Title: Dihydroaeruginoic acid

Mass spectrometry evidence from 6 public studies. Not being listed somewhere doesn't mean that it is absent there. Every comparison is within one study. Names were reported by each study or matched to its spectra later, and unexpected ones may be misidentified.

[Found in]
  cultured cells (Pseudomonas aeruginosa)  3 studies
  cultured cells (Pseudomonas chlororaphis)  1 study
  cultured cells (Pseudomonas chlororaphis with Bacillus subtilis)  1 study
  cultured cells (Pseudomonas sp.)  1 study
  cultured cells (Pseudomonas sp. with Bacillus subtilis)  1 study

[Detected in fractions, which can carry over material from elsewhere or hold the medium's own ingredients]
  stromatolite barrage pool water, dissolved organic matter (microbial community)  1 study